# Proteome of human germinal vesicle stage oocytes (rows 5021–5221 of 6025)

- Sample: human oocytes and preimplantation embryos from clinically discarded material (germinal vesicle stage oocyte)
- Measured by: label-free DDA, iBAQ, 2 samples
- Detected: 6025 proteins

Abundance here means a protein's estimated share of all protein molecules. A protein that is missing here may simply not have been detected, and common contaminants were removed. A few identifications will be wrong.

| rank | gene | name | share (ppm) | detected in |
| --- | --- | --- | --- | --- |
| 5021 | URB2 | Unhealthy ribosome biogenesis protein 2 homolog | 0.83 | 2/2 |
| 5022 | SBF1 | Myotubularin-related protein 5 | 0.82 | 1/2 |
| 5023 | RAD18 | E3 ubiquitin-protein ligase RAD18 | 0.82 | 1/2 |
| 5024 | OCIAD2 | OCIA domain-containing protein 2 | 0.82 | 1/2 |
| 5025 | GBA2 | Non-lysosomal glucosylceramidase | 0.82 | 1/2 |
| 5026 | TRMT61B | tRNA (adenine(58)-N(1))-methyltransferase, mitochondrial | 0.82 | 1/2 |
| 5027 | MED20 | Mediator of RNA polymerase II transcription subunit 20 | 0.82 | 1/2 |
| 5028 | RALGAPB | Ral GTPase-activating protein subunit beta | 0.82 | 2/2 |
| 5029 | STK25 | Serine/threonine-protein kinase 25 | 0.82 | 1/2 |
| 5030 | CLCN6 | H(+)/Cl(-) exchange transporter 6 | 0.82 | 1/2 |
| 5031 | HEXIM2 | Protein HEXIM2 | 0.81 | 1/2 |
| 5032 | SENP2 | Sentrin-specific protease 2 | 0.81 | 1/2 |
| 5033 | RAI14 | Ankycorbin | 0.81 | 2/2 |
| 5034 | CEBPZ | CCAAT/enhancer-binding protein zeta | 0.81 | 2/2 |
| 5035 | FUT11 | GDP-fucose protein O-fucosyltransferase 4 | 0.81 | 1/2 |
| 5036 | TNFRSF1A | Tumor necrosis factor receptor superfamily member 1A | 0.81 | 1/2 |
| 5037 | IGLON5 | IgLON family member 5 | 0.81 | 1/2 |
| 5038 | TMEM14C | Transmembrane protein 14C | 0.81 | 1/2 |
| 5039 | DAAM1 | Disheveled-associated activator of morphogenesis 1 | 0.81 | 2/2 |
| 5040 | MME | Neprilysin | 0.81 | 1/2 |
| 5041 | WDR26 | WD repeat-containing protein 26 | 0.8 | 2/2 |
| 5042 | DLG5 | Disks large homolog 5 | 0.8 | 2/2 |
| 5043 | CYFIP2 | Cytoplasmic FMR1-interacting protein 2 | 0.8 | 2/2 |
| 5044 | MAOB | Amine oxidase [flavin-containing] B | 0.8 | 1/2 |
| 5045 | DDX50 | ATP-dependent RNA helicase DDX50 | 0.8 | 1/2 |
| 5046 | HELLS | Lymphoid-specific helicase | 0.8 | 1/2 |
| 5047 | L3MBTL3 | Lethal(3)malignant brain tumor-like protein 3 | 0.8 | 2/2 |
| 5048 | YIPF4 | Protein YIPF4 | 0.8 | 1/2 |
| 5049 | RASIP1 | Ras-interacting protein 1 | 0.8 | 1/2 |
| 5050 | MAGED2 | Melanoma-associated antigen D2 | 0.8 | 1/2 |
| 5051 | NOP56 | Nucleolar protein 56 | 0.79 | 1/2 |
| 5052 | SLC1A5 | Neutral amino acid transporter B(0) | 0.79 | 1/2 |
| 5053 | CENPV | Centromere protein V | 0.79 | 1/2 |
| 5054 | P3H3 | Prolyl 3-hydroxylase 3 | 0.79 | 2/2 |
| 5055 | GRWD1 | Glutamate-rich WD repeat-containing protein 1 | 0.79 | 1/2 |
| 5056 | DUSP6 | Dual specificity protein phosphatase 6 | 0.79 | 1/2 |
| 5057 | PPP3CB | Serine/threonine-protein phosphatase 2B catalytic subunit beta isoform | 0.79 | 1/2 |
| 5058 | MRPL45 | Large ribosomal subunit protein mL45 | 0.79 | 1/2 |
| 5059 | NIBAN1 | Protein Niban 1 | 0.79 | 2/2 |
| 5060 | MPST | 3-mercaptopyruvate sulfurtransferase | 0.79 | 1/2 |
| 5061 | ATP11B | Phospholipid-transporting ATPase IF | 0.79 | 2/2 |
| 5062 | TANC1 | Protein TANC1 | 0.78 | 2/2 |
| 5063 | PHRF1 | PHD and RING finger domain-containing protein 1 | 0.78 | 2/2 |
| 5064 | ZNF692 | Zinc finger protein 692 | 0.78 | 1/2 |
| 5065 | ALMS1 | Centrosome-associated protein ALMS1 | 0.78 | 2/2 |
| 5066 | PLCG1 | 1-phosphatidylinositol 4,5-bisphosphate phosphodiesterase gamma-1 | 0.78 | 2/2 |
| 5067 | QSER1 | Glutamine and serine-rich protein 1 | 0.78 | 2/2 |
| 5068 | MTA1 | Metastasis-associated protein MTA1 | 0.78 | 1/2 |
| 5069 | EMG1 | Ribosomal RNA small subunit methyltransferase NEP1 | 0.78 | 1/2 |
| 5070 | COQ6 | Ubiquinone biosynthesis monooxygenase COQ6, mitochondrial | 0.77 | 1/2 |
| 5071 | PALD1 | Paladin | 0.77 | 2/2 |
| 5072 | KIAA0930 | Uncharacterized protein KIAA0930 | 0.77 | 1/2 |
| 5073 | PDLIM3 | PDZ and LIM domain protein 3 | 0.77 | 1/2 |
| 5074 | TBC1D17 | TBC1 domain family member 17 | 0.77 | 1/2 |
| 5075 | FHDC1 | FH2 domain-containing protein 1 | 0.77 | 1/2 |
| 5076 | FADS2 | Acyl-CoA 6-desaturase | 0.77 | 1/2 |
| 5077 | ADGRL2 | Adhesion G protein-coupled receptor L2 | 0.77 | 2/2 |
| 5078 | FLCN | Folliculin | 0.77 | 1/2 |
| 5079 | KMT2B | Histone-lysine N-methyltransferase 2B | 0.77 | 2/2 |
| 5080 | MYO1E | Unconventional myosin-Ie | 0.77 | 2/2 |
| 5081 | NSD3 | Histone-lysine N-methyltransferase NSD3 | 0.76 | 2/2 |
| 5082 | ALKBH6 | Probable RNA/DNA demethylase ALKBH6 | 0.76 | 1/2 |
| 5083 | BAG4 | BAG family molecular chaperone regulator 4 | 0.76 | 1/2 |
| 5084 | ITPKB | Inositol-trisphosphate 3-kinase B | 0.76 | 1/2 |
| 5085 | SYN3 | Synapsin-3 | 0.76 | 1/2 |
| 5086 | CADPS2 | Calcium-dependent secretion activator 2 | 0.76 | 2/2 |
| 5087 | ARHGAP45 | Rho GTPase-activating protein 45 | 0.76 | 1/2 |
| 5088 | DMXL2 | DmX-like protein 2 | 0.76 | 2/2 |
| 5089 | TEX2 | Testis-expressed protein 2 | 0.76 | 2/2 |
| 5090 | LZTS2 | Leucine zipper putative tumor suppressor 2 | 0.76 | 1/2 |
| 5091 | ZNF451 | E3 SUMO-protein ligase ZNF451 | 0.76 | 1/2 |
| 5092 | RASAL2 | Ras GTPase-activating protein nGAP | 0.76 | 2/2 |
| 5093 | PIK3C2B | Phosphatidylinositol 4-phosphate 3-kinase C2 domain-containing subunit beta | 0.76 | 2/2 |
| 5094 | EEIG2 | EEIG family member 2 | 0.76 | 1/2 |
| 5095 | LIPT1 | Lipoyl amidotransferase LIPT1, mitochondrial | 0.75 | 1/2 |
| 5096 | NSMAF | Protein FAN | 0.75 | 2/2 |
| 5097 | FNBP1 | Formin-binding protein 1 | 0.75 | 2/2 |
| 5098 | FRA10AC1 | Protein FRA10AC1 | 0.75 | 1/2 |
| 5099 | MAP2K7 | Dual specificity mitogen-activated protein kinase kinase 7 | 0.75 | 1/2 |
| 5100 | ACVR1B | Activin receptor type-1B | 0.75 | 1/2 |
| 5101 | MARCHF7 | E3 ubiquitin-protein ligase MARCHF7 | 0.75 | 1/2 |
| 5102 | PPP2R5C | Serine/threonine-protein phosphatase 2A 56 kDa regulatory subunit gamma isoform | 0.75 | 1/2 |
| 5103 | MTRF1 | Peptide chain release factor 1, mitochondrial | 0.75 | 1/2 |
| 5104 | MRPL10 | Large ribosomal subunit protein uL10m | 0.75 | 1/2 |
| 5105 | SETD9 | SET domain-containing protein 9 | 0.75 | 1/2 |
| 5106 | WTIP | Wilms tumor protein 1-interacting protein | 0.75 | 1/2 |
| 5107 | GALK2 | N-acetylgalactosamine kinase | 0.75 | 1/2 |
| 5108 | CD40 | Tumor necrosis factor receptor superfamily member 5 | 0.75 | 1/2 |
| 5109 | NSUN6 | tRNA (cytosine(72)-C(5))-methyltransferase NSUN6 | 0.75 | 2/2 |
| 5110 | ZYG11B | Protein zyg-11 homolog B | 0.75 | 1/2 |
| 5111 | ITGB5 | Integrin beta-5 | 0.75 | 2/2 |
| 5112 | NCOA3 | Nuclear receptor coactivator 3 | 0.75 | 2/2 |
| 5113 | NPTX2 | Neuronal pentraxin-2 | 0.75 | 2/2 |
| 5114 | NPEPL1 | Probable aminopeptidase NPEPL1 | 0.74 | 1/2 |
| 5115 | NCAM2 | Neural cell adhesion molecule 2 | 0.74 | 2/2 |
| 5116 | TARBP2 | RISC-loading complex subunit TARBP2 | 0.74 | 1/2 |
| 5117 | PGAM5 | Serine/threonine-protein phosphatase PGAM5, mitochondrial | 0.74 | 1/2 |
| 5118 | TMX2 | Thioredoxin-related transmembrane protein 2 | 0.74 | 1/2 |
| 5119 | QRSL1 | Glutamyl-tRNA(Gln) amidotransferase subunit A, mitochondrial | 0.74 | 1/2 |
| 5120 | DUSP23 | Dual specificity protein phosphatase 23 | 0.74 | 1/2 |
| 5121 | CENPI | Centromere protein I | 0.73 | 1/2 |
| 5122 | IFT172 | Intraflagellar transport protein 172 homolog | 0.73 | 2/2 |
| 5123 | ADA2 | Adenosine deaminase 2 | 0.73 | 1/2 |
| 5124 | NAPEPLD | N-acyl-phosphatidylethanolamine-hydrolyzing phospholipase D | 0.73 | 1/2 |
| 5125 | VRTN | Vertnin | 0.73 | 1/2 |
| 5126 | PRPF4 | U4/U6 small nuclear ribonucleoprotein Prp4 | 0.73 | 1/2 |
| 5127 | TXNDC16 | Thioredoxin domain-containing protein 16 | 0.73 | 1/2 |
| 5128 | SORBS3 | Vinexin | 0.73 | 1/2 |
| 5129 | COA7 | Cytochrome c oxidase assembly factor 7 | 0.73 | 1/2 |
| 5130 | HLTF | Helicase-like transcription factor | 0.73 | 1/2 |
| 5131 | PAXIP1 | PAX-interacting protein 1 | 0.73 | 1/2 |
| 5132 | MORC2 | ATPase MORC2 | 0.73 | 2/2 |
| 5133 | ZNF496 | Zinc finger protein 496 | 0.73 | 1/2 |
| 5134 | KIAA1217 | Sickle tail protein homolog | 0.72 | 1/2 |
| 5135 | GAREM2 | GRB2-associated and regulator of MAPK protein 2 | 0.72 | 2/2 |
| 5136 | TNS3 | Tensin-3 | 0.72 | 2/2 |
| 5137 | BRCA1 | Breast cancer type 1 susceptibility protein | 0.72 | 1/2 |
| 5138 | GPC2 | Glypican-2 | 0.72 | 1/2 |
| 5139 | PTPN11 | Tyrosine-protein phosphatase non-receptor type 11 | 0.72 | 1/2 |
| 5140 | TRIO | Triple functional domain protein | 0.72 | 2/2 |
| 5141 | CCDC141 | Coiled-coil domain-containing protein 141 | 0.72 | 2/2 |
| 5142 | CAMK2G | Calcium/calmodulin-dependent protein kinase type II subunit gamma | 0.71 | 1/2 |
| 5143 | BAG1 | BAG family molecular chaperone regulator 1 | 0.71 | 1/2 |
| 5144 | EPHB6 | Ephrin type-B receptor 6 | 0.71 | 1/2 |
| 5145 | EXOG | Nuclease EXOG, mitochondrial | 0.71 | 1/2 |
| 5146 | KIF2A | Kinesin-like protein KIF2A | 0.71 | 1/2 |
| 5147 | UBN1 | Ubinuclein-1 | 0.71 | 1/2 |
| 5148 | RNF31 | E3 ubiquitin-protein ligase RNF31 | 0.71 | 1/2 |
| 5149 | MBOAT1 | Membrane-bound glycerophospholipid O-acyltransferase 1 | 0.71 | 1/2 |
| 5150 | RBM39 | RNA-binding protein 39 | 0.7 | 1/2 |
| 5151 | PARG | Poly(ADP-ribose) glycohydrolase | 0.7 | 1/2 |
| 5152 | SLC29A1 | Equilibrative nucleoside transporter 1 | 0.7 | 1/2 |
| 5153 | MELK | Maternal embryonic leucine zipper kinase | 0.7 | 1/2 |
| 5154 | CAMK2D | Calcium/calmodulin-dependent protein kinase type II subunit delta | 0.7 | 1/2 |
| 5155 | PI4K2B | Phosphatidylinositol 4-kinase type 2-beta | 0.7 | 1/2 |
| 5156 | BAZ2A | Bromodomain adjacent to zinc finger domain protein 2A | 0.7 | 2/2 |
| 5157 | FBLN2 | Fibulin-2 | 0.7 | 1/2 |
| 5158 | ARAP3 | Arf-GAP with Rho-GAP domain, ANK repeat and PH domain-containing protein 3 | 0.7 | 2/2 |
| 5159 | AIRIM | AFG2-interacting ribosome maturation factor | 0.7 | 1/2 |
| 5160 | GAS2L3 | GAS2-like protein 3 | 0.7 | 1/2 |
| 5161 | GGA2 | ADP-ribosylation factor-binding protein GGA2 | 0.7 | 1/2 |
| 5162 | GOLGA1 | Golgin subfamily A member 1 | 0.69 | 2/2 |
| 5163 | ENPP1 | Ectonucleotide pyrophosphatase/phosphodiesterase family member 1 | 0.69 | 2/2 |
| 5164 | BBS7 | BBSome complex member BBS7 | 0.69 | 1/2 |
| 5165 | DEPDC5 | GATOR1 complex protein DEPDC5 | 0.69 | 2/2 |
| 5166 | AKAP8L | A-kinase anchor protein 8-like | 0.69 | 1/2 |
| 5167 | DDX17 | Probable ATP-dependent RNA helicase DDX17 | 0.69 | 1/2 |
| 5168 | CASP8AP2 | CASP8-associated protein 2 | 0.69 | 2/2 |
| 5169 | RNF114 | E3 ubiquitin-protein ligase RNF114 | 0.69 | 1/2 |
| 5170 | ANK3 | Ankyrin-3 | 0.69 | 2/2 |
| 5171 | HTATSF1 | 17S U2 SnRNP complex component HTATSF1 | 0.69 | 1/2 |
| 5172 | TRIM36 | E3 ubiquitin-protein ligase TRIM36 | 0.69 | 1/2 |
| 5173 | TAF9 | Transcription initiation factor TFIID subunit 9 | 0.69 | 1/2 |
| 5174 | PPP1R18 | Phostensin | 0.69 | 1/2 |
| 5175 | PDCD11 | Protein RRP5 homolog | 0.68 | 1/2 |
| 5176 | RND2 | Rho-related GTP-binding protein RhoN | 0.68 | 1/2 |
| 5177 | CACNA2D1 | Voltage-dependent calcium channel subunit alpha-2/delta-1 | 0.68 | 1/2 |
| 5178 | CMTR1 | Cap-specific mRNA (nucleoside-2'-O-)-methyltransferase 1 | 0.68 | 2/2 |
| 5179 | SEMA6A | Semaphorin-6A | 0.68 | 1/2 |
| 5180 | GDAP1L1 | Ganglioside-induced differentiation-associated protein 1-like 1 | 0.68 | 1/2 |
| 5181 | LRRC41 | Leucine-rich repeat-containing protein 41 | 0.68 | 1/2 |
| 5182 | UBTF | Nucleolar transcription factor 1 | 0.68 | 1/2 |
| 5183 | SLC27A3 | Long-chain fatty acid transport protein 3 | 0.68 | 2/2 |
| 5184 | CNKSR1 | Connector enhancer of kinase suppressor of ras 1 | 0.68 | 1/2 |
| 5185 | RTF1 | RNA polymerase-associated protein RTF1 homolog | 0.68 | 1/2 |
| 5186 | DOCK4 | Dedicator of cytokinesis protein 4 | 0.68 | 2/2 |
| 5187 | ENTPD6 | Ectonucleoside triphosphate diphosphohydrolase 6 | 0.68 | 1/2 |
| 5188 | TBC1D7 | TBC1 domain family member 7 | 0.68 | 1/2 |
| 5189 | MARVELD3 | MARVEL domain-containing protein 3 | 0.67 | 1/2 |
| 5190 | ZMYM2 | Zinc finger MYM-type protein 2 | 0.67 | 1/2 |
| 5191 | SCARB1 | Scavenger receptor class B member 1 | 0.67 | 1/2 |
| 5192 | DHX57 | Putative ATP-dependent RNA helicase DHX57 | 0.67 | 2/2 |
| 5193 | ATAD5 | ATPase family AAA domain-containing protein 5 | 0.67 | 2/2 |
| 5194 | ACTR5 | Actin-related protein 5 | 0.67 | 1/2 |
| 5195 | ANKS1B | Ankyrin repeat and sterile alpha motif domain-containing protein 1B | 0.67 | 1/2 |
| 5196 | CHAF1A | Chromatin assembly factor 1 subunit A | 0.67 | 1/2 |
| 5197 | SEC24B | Protein transport protein Sec24B | 0.67 | 2/2 |
| 5198 | RNF40 | E3 ubiquitin-protein ligase BRE1B | 0.67 | 1/2 |
| 5199 | RAB11FIP5 | Rab11 family-interacting protein 5 | 0.67 | 1/2 |
| 5200 | SERPINB1 | Leukocyte elastase inhibitor | 0.67 | 1/2 |
| 5201 | CYP51A1 | Lanosterol 14-alpha demethylase | 0.67 | 1/2 |
| 5202 | HOMER2 | Homer protein homolog 2 | 0.67 | 1/2 |
| 5203 | SNAP47 | Synaptosomal-associated protein 47 | 0.67 | 1/2 |
| 5204 | CPXM2 | Inactive carboxypeptidase-like protein X2 | 0.67 | 1/2 |
| 5205 | IRF2BPL | Probable E3 ubiquitin-protein ligase IRF2BPL | 0.67 | 2/2 |
| 5206 | STK36 | Serine/threonine-protein kinase 36 | 0.67 | 1/2 |
| 5207 | PITPNB | Phosphatidylinositol transfer protein beta isoform | 0.67 | 1/2 |
| 5208 | CDC123 | Translation initiation factor eIF2 assembly protein | 0.67 | 2/2 |
| 5209 | PRPF38A | Pre-mRNA-splicing factor 38A | 0.66 | 1/2 |
| 5210 | EIF2B5 | Translation initiation factor eIF2B subunit epsilon | 0.66 | 1/2 |
| 5211 | OSBP2 | Oxysterol-binding protein 2 | 0.66 | 1/2 |
| 5212 | TRPM7 | Transient receptor potential cation channel subfamily M member 7 | 0.66 | 1/2 |
| 5213 | DVL1/DVL1P1 | Segment polarity protein dishevelled homolog DVL-1 | 0.66 | 1/2 |
| 5214 | SACS | Sacsin | 0.66 | 2/2 |
| 5215 | WWP2 | NEDD4-like E3 ubiquitin-protein ligase WWP2 | 0.66 | 1/2 |
| 5216 | RNASEL | 2-5A-dependent ribonuclease | 0.66 | 1/2 |
| 5217 | ZNF133 | Zinc finger protein 133 | 0.66 | 1/2 |
| 5218 | GTF2F2 | General transcription factor IIF subunit 2 | 0.66 | 1/2 |
| 5219 | KLHDC2 | Kelch domain-containing protein 2 | 0.65 | 1/2 |
| 5220 | SH2D3A | SH2 domain-containing protein 3A | 0.65 | 1/2 |
| 5221 | SLC38A4 | Sodium-coupled neutral amino acid transporter 4 | 0.65 | 1/2 |